Title: SEC14L2, SEC14-like protein 2 in Homo sapiens (entries 1 to 218 of 436)

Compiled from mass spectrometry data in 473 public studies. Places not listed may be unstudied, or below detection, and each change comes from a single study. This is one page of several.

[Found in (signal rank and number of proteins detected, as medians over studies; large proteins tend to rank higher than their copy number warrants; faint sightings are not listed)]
perirhinal cortex; rank 290 of 4900 (1 study)
organotypic epidermis; rank 390 of 6700 (1 study)
liver; rank 340 of 4700 (19 studies, middle half 300 to 520)
CA1 region of hippocampus; rank 370 of 5300 (1 study)
primary hepatocytes; rank 380 of 4900 (3 studies, 370 to 430)
semen; rank 270 of 1800 (1 study)
hepatocytes; rank 410 of 3500 (7 studies, 310 to 830)
entorhinal cortex; rank 490 of 4800 (1 study)
retina; rank 470 of 4100 (2 studies, 360 to 570)
lens; rank 220 of 880 (2 studies, 210 to 230)
skin organoid epidermis; rank 630 of 7100 (1 study)
hippocampus; rank 600 of 4200 (3 studies, 370 to 1400)
bile; rank 440 of 2000 (2 studies, 380 to 500)
luminal progenitor cells; rank 760 of 5800 (1 study)
olfactory bulb; rank 550 of 3000 (2 studies, 500 to 610)
hepatocyte spheroids; rank 570 of 3200 (3 studies, 460 to 800)
blood; rank 610 of 3400 (1 study)
brainstem; rank 740 of 4000 (1 study)
urothelial cells; rank 1000 of 7500 (1 study)
urothelial cells (Homo sapiens with BK polyomavirus); rank 1100 of 7500 (1 study)
bronchial epithelial cells (Homo sapiens with Severe acute respiratory syndrome coronavirus 2); rank 910 of 5400 (1 study)
bronchial epithelial cells (Homo sapiens with Severe acute respiratory syndrome-related coronavirus); rank 940 of 5400 (1 study)
MCF10A cells; rank 1000 of 6000 (8 studies, middle half 810 to 1600)
high-grade glioma; rank 920 of 4600 (1 study)
jejunal enterocytes; rank 1100 of 6200 (1 study)
soleus muscle; rank 1100 of 5800 (1 study)
epidermal keratinocytes; rank 530 of 1300 (1 study)
substantia nigra; rank 1000 of 4800 (3 studies, 980 to 1100)
upper respiratory tract swabs (Homo sapiens with Severe acute respiratory syndrome coronavirus 2); rank 530 of 1200 (1 study)
renal proximal tubular epithelial cells (Homo sapiens with BK polyomavirus); rank 1300 of 7500 (1 study)
temporal cortex; rank 1100 of 4800 (2 studies, 960 to 1200)
cerebral cortex; rank 1200 of 5500 (5 studies, 1000 to 1700)
renal proximal tubular epithelial cells; rank 1400 of 7500 (1 study)
glioblastoma tumor; rank 890 of 3100 (1 study)
dentate gyrus; rank 1100 of 4900 (1 study)
N/TERT keratinocytes; rank 1100 of 4700 (1 study)
OKF6/TERT1 cells; rank 1000 of 4100 (1 study)
intestinal epithelial cell monolayers; rank 1200 of 5500 (1 study)
medulla oblongata; rank 870 of 2900 (1 study)
HBEC3-KT cells; rank 1100 of 4600 (1 study)
A-498 cells; rank 1400 of 7400 (1 study)
iPSC-derived astrocytes (Homo sapiens with JC polyomavirus); rank 1400 of 7600 (1 study)
intestinal organoid monolayers (Homo sapiens with microbial community); rank 1300 of 6300 (1 study)
cultured breast cell line; rank 1400 of 6900 (1 study)
sperm; rank 1100 of 4000 (7 studies, 380 to 2300)
RPE1 cells; rank 1200 of 4600 (3 studies, 1000 to 1800)
red blood cells; rank 490 of 800 (2 studies, 440 to 550)
amygdala; rank 740 of 1700 (1 study)
liver spheroids; rank 1400 of 5900 (1 study)
bone marrow mesenchymal stem cells; rank 1500 of 7100 (1 study)
keratinocytes; rank 1100 of 4000 (5 studies, 890 to 1700)
bronchial epithelial cells; rank 1100 of 3600 (2 studies)
low-grade serous ovarian carcinoma cell lines; rank 1400 of 5500 (1 study)
pericytes; rank 1500 of 6500 (1 study)
head and neck squamous cell carcinoma tumor; rank 1800 of 9200 (1 study)
epithelial cells; rank 1000 of 2900 (1 study)
brain; rank 1300 of 4700 (5 studies, 940 to 2000)
lung microvascular endothelial cells; rank 1300 of 4600 (1 study)
cerebellum; rank 1200 of 3700 (5 studies, 360 to 1700)
frontal cortex; rank 1200 of 3700 (5 studies, 900 to 1300)
QH cells; rank 1200 of 3500 (1 study)
DKFZ-BT40 cells; rank 1500 of 5600 (1 study)
enteroids; rank 1600 of 6300 (1 study)
cholangiocytes; rank 1700 of 7500 (1 study)
metastatic pancreatic ductal adenocarcinoma tumor; rank 1700 of 7000 (1 study)
glioblastoma cells; rank 1400 of 5000 (6 studies, 680 to 4400)
prefrontal cortex; rank 1500 of 5100 (2 studies, 850 to 2100)
olfactory mucosa; rank 1200 of 3300 (1 study)
pericytes (Homo sapiens with Human immunodeficiency virus 1 with Severe acute respiratory syndrome coronavirus 2); rank 1700 of 6500 (1 study)
HCC1937 cells; rank 1300 of 4100 (1 study)
reticulocytes; rank 710 of 1200 (1 study)
A375R cells; rank 1600 of 5600 (1 study)
parietal cortex; rank 1300 of 3700 (1 study)
pericytes (Homo sapiens with Severe acute respiratory syndrome coronavirus 2); rank 1700 of 6500 (1 study)
breast tumor; rank 1500 of 4700 (4 studies, 1300 to 1800)
coronary artery endothelial cells; rank 1500 of 4800 (2 studies, 1100 to 1900)
middle temporal gyrus; rank 1200 of 3200 (1 study)
jejunal mucosa; rank 1800 of 6400 (1 study)
occipital cortex; rank 1400 of 3800 (1 study)
dorsolateral prefrontal cortex; rank 1200 of 2800 (1 study)
articular chondrocytes; rank 1900 of 7200 (1 study)
mammary epithelial and breast cancer cell lines; rank 1500 of 4300 (1 study)
sensorimotor cortex; rank 1300 of 3200 (1 study)
prostate; rank 1200 of 2500 (3 studies, 1000 to 1600)
mesenchymal stem cells; rank 2000 of 6900 (2 studies, 1300 to 2600)
ARPE-19 cells; rank 1900 of 6600 (2 studies, 1000 to 2800)
HGEK-16 gingival keratinocytes (Homo sapiens with Aggregatibacter aphrophilus with Aggregatibacter actinomycetemcomitans); rank 1400 of 3300 (1 study)
white matter; rank 1400 of 3600 (3 studies, 840 to 1700)
HGEK-16 gingival keratinocytes; rank 1300 of 3100 (1 study)
BT40 cells; rank 1700 of 4600 (1 study)
MDA-MB-415 cells; rank 1600 of 4000 (1 study)
hTERT RPE-1 cells; rank 2100 of 7100 (3 studies, 1600 to 3900)
iPSC-derived retinal pigment epithelium; rank 2200 of 7600 (1 study)
SNU-C5 cells (Homo sapiens with Escherichia coli); rank 2400 of 9100 (1 study)
placenta barrier model; rank 2100 of 7000 (1 study)
patient-derived tumoroids; rank 2100 of 6600 (1 study)
Calu-3 cells (Homo sapiens with Severe acute respiratory syndrome coronavirus 2); rank 2200 of 7400 (4 studies, 1200 to 3400)
hematopoietic stem cells; rank 1500 of 3500 (1 study)
cerebellar cortex; rank 1000 of 1500 (1 study)
HGEK-16 gingival keratinocytes (Homo sapiens with Aggregatibacter actinomycetemcomitans); rank 1500 of 3300 (1 study)
SNU-C5 cells; rank 2300 of 8000 (1 study)
kidney tubular epithelial cells; rank 2500 of 9200 (1 study)
HEK293 Flp-In cells; rank 2400 of 8400 (1 study)
epidermis; rank 1100 of 1900 (1 study)
limbal epithelial stem cells; rank 1700 of 4100 (1 study)
MelJuSo cells; rank 2200 of 6700 (1 study)
temporal lobe; rank 1700 of 3800 (1 study)
premotor cortex; rank 1600 of 3700 (1 study)
EGI-1 cells; rank 2100 of 5800 (1 study)
hippocampal graft (Homo sapiens with Mus musculus); rank 2400 of 7600 (1 study)
AsPC-1 cells; rank 2100 of 5300 (2 studies, 1500 to 2600)
HMEC-1 cells; rank 1600 of 3300 (1 study)
alveolar type 2 epithelial cells; rank 1400 of 2600 (1 study)
HGEK-16 gingival keratinocytes (Homo sapiens with Aggregatibacter aphrophilus); rank 1600 of 3300 (1 study)
Hs 578T cells; rank 2100 of 5500 (1 study)
jejunal enteroids; rank 2300 of 6700 (1 study)
aortic endothelial cells; rank 2700 of 8600 (1 study)
pelvis bone marrow; rank 2100 of 5500 (1 study)
prostate cancer organoids; rank 2500 of 7100 (1 study)
SK-OV-3 cells; rank 1900 of 4400 (4 studies, 1200 to 2600)
skin; rank 2000 of 4700 (3 studies, 1900 to 3400)
HepaRG cells; rank 1400 of 2400 (1 study)
motor cortex; rank 1700 of 3000 (1 study)
SKOV3-IP1 cells; rank 2400 of 6300 (1 study)
GAMG cells; rank 2600 of 7000 (2 studies, 1400 to 3700)
melanoma cells; rank 2700 of 7400 (1 study)
HPAC cells; rank 2400 of 6100 (1 study)
VL-17A cells; rank 2400 of 6100 (1 study)
vertebra bone marrow; rank 2300 of 5400 (1 study)
HaCaT cells (Homo sapiens with Human alphaherpesvirus 1); rank 2400 of 5800 (1 study)
aortic smooth muscle cells; rank 2300 of 5300 (1 study)
coronary artery smooth muscle cells; rank 2000 of 4000 (1 study)
cardiac endothelial cells; rank 2900 of 8400 (1 study)
BJ fibroblasts; rank 1600 of 2500 (1 study)
umbilical vein endothelial cells; rank 2400 of 5900 (3 studies, 2100 to 2500)
NCI-H1975 cells; rank 2400 of 5500 (2 studies, 1900 to 2800)
RKO cells; rank 2500 of 5900 (3 studies, 1600 to 4500)
T47D cells; rank 2500 of 5600 (5 studies, 1100 to 4000)
GSC456 glioblastoma stem cells; rank 2800 of 7000 (1 study)
ileum; rank 2000 of 3500 (1 study)
SW1990 cells; rank 2800 of 7000 (1 study)
A375 cells; rank 2600 of 6200 (8 studies, middle half 1900 to 3000)
HUVEC; rank 2700 of 6500 (5 studies, 2100 to 3400)
LX-2 cells; rank 2900 of 7300 (2 studies, 2800 to 3000)
anterior lens capsule; rank 2500 of 5500 (1 study)
meninges; rank 1900 of 3100 (1 study)
retinal pigment epithelium; rank 2900 of 7100 (1 study)
U251 cells; rank 2800 of 6600 (2 studies, 2600 to 3000)
OE33 cells; rank 2100 of 3700 (1 study)
skull bone marrow; rank 2300 of 4300 (1 study)
breast; rank 2800 of 6600 (2 studies)
THP-1 macrophages; rank 2600 of 5600 (4 studies, 1700 to 3600)
liver endothelial cells; rank 3200 of 8400 (1 study)
DAOY cells; rank 2700 of 5900 (2 studies, 2500 to 2900)
cardiac fibroblasts; rank 2000 of 3200 (2 studies, 1500 to 2400)
HaCaT cells; rank 2900 of 7100 (4 studies, 680 to 3600)
lung endothelial cells; rank 3200 of 8500 (1 study)
iPSC-derived macrophages; rank 3400 of 9100 (1 study)
U2OS cells; rank 2900 of 6600 (9 studies, middle half 2400 to 3300)
nasal epithelium ALI culture; rank 2300 of 4300 (1 study)
nasal epithelium ALI culture (Homo sapiens with Severe acute respiratory syndrome coronavirus 2); rank 2300 of 4300 (1 study)
astrocytes; rank 2500 of 4800 (2 studies, 1400 to 3600)
Hs 766T cells; rank 1900 of 2700 (1 study)
HPAF-II cells; rank 2300 of 3800 (2 studies, 1500 to 3000)
SNU-423 cells; rank 3000 of 6600 (1 study)
HMC3 cells; rank 3400 of 8200 (1 study)
iPSC-derived astrocytes; rank 3100 of 6800 (4 studies, 1900 to 4400)
kidney endothelial cells; rank 3500 of 8500 (1 study)
liver metastasis; rank 3100 of 7000 (1 study)
HK-2 cells (Homo sapiens with Severe acute respiratory syndrome coronavirus 2); rank 2500 of 4300 (1 study)
HUVEC-CS cells; rank 2900 of 5900 (1 study)
fibroblasts; rank 2800 of 5700 (2 studies, 2800 to 2900)
dermal microvascular endothelial cells; rank 3100 of 6700 (2 studies, 1700 to 4500)
MIA PaCa-2 cells; rank 3100 of 6800 (5 studies, 3000 to 4000)
AC16 cells (Homo sapiens with Severe acute respiratory syndrome coronavirus 2); rank 2500 of 4400 (1 study)
HFFF2 cells; rank 3100 of 6700 (1 study)
LM2 cells; rank 3300 of 7400 (1 study)
MDA-MB-231-LM2 cells; rank 2900 of 5600 (1 study)
Hep3B2.1-7 cells; rank 3100 of 6600 (1 study)
cartilage chondrocytes; rank 2100 of 3100 (1 study)
endothelial cells; rank 2500 of 4300 (1 study)
patient-derived glioblastoma cells; rank 2500 of 4100 (1 study)
brain microvascular endothelial cells; rank 2700 of 4900 (5 studies, 2100 to 3500)
A549 cells; rank 3300 of 7100 (12 studies, middle half 3000 to 3900)
IMR-90 cells; rank 3400 of 7500 (1 study)
valve interstitial cells; rank 3400 of 7600 (1 study)
brain endothelial cells; rank 3600 of 8500 (1 study)
cancer-associated fibroblasts; rank 3200 of 6700 (2 studies, 2000 to 4400)
WM239A cells; rank 3300 of 7200 (1 study)
BT-549 cells; rank 3300 of 7000 (3 studies, 2800 to 5100)
HFFF-TERT fibroblasts (Homo sapiens with Human betaherpesvirus 5); rank 3300 of 7000 (2 studies, 2200 to 4400)
H1299 cells; rank 3000 of 5700 (2 studies, 2600 to 3300)
dermal fibroblasts; rank 3000 of 5700 (4 studies, 2100 to 3500)
VCaP cells; rank 3400 of 7100 (1 study)
HFFF2 cells (Homo sapiens with Human betaherpesvirus 5); rank 3300 of 6800 (1 study)
HFF-1 cells; rank 3400 of 7200 (2 studies, 3200 to 3600)
SCaBER cells; rank 2900 of 5400 (1 study)
blood outgrowth endothelial cells; rank 3700 of 8300 (1 study)
MDA-MB-468 cells; rank 3300 of 6700 (3 studies, 2200 to 3500)
cortical organoids; rank 2600 of 4100 (2 studies, 2200 to 3000)
naive T cells; rank 3000 of 5400 (1 study)
differentiated neural progenitor cells; rank 3100 of 5900 (1 study)
NCI-H660 cells; rank 4000 of 9500 (1 study)
lung; rank 3800 of 8800 (3 studies, 2300 to 6100)
fibroblasts (Homo sapiens with human cytomegalovirus); rank 3300 of 6600 (1 study)
SW480 cells; rank 3800 of 8500 (3 studies, 2800 to 4000)
PC-3 cells; rank 3500 of 7200 (6 studies, 2700 to 4400)
Flp-In 293 cells; rank 3600 of 7700 (1 study)
HCCLM3 cells; rank 3200 of 5800 (1 study)
cerebral organoids; rank 3500 of 7200 (4 studies, 1300 to 4500)
Panc-1 cells; rank 3500 of 7200 (4 studies, 2300 to 5300)
SK-MEL-28 cells; rank 4300 of 11000 (1 study)
glioma stem cells; rank 3900 of 8500 (2 studies, 3600 to 4200)
BJ-5ta cells; rank 3400 of 6400 (1 study)
epidermis of skin equivalent; rank 2600 of 3700 (1 study)
MD55A3 cells; rank 3700 of 7700 (1 study)
pancreas; rank 3400 of 6300 (2 studies, 3300 to 3400)
Huh7 cells; rank 4200 of 9800 (3 studies, 3100 to 7200)